Oryctolagus cuniculus RPL22 Large ribosomal subunit protein eL22

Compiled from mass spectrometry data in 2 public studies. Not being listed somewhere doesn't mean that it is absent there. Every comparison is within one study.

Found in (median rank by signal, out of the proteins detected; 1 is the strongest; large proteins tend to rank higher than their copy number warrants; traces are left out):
liver (Oryctolagus cuniculus with Rabbit haemorrhagic disease virus)	#240 of 1200 (1 study)
liver	#280 of 1100 (1 study)
heart left ventricle	#2200 of 4300 (1 study)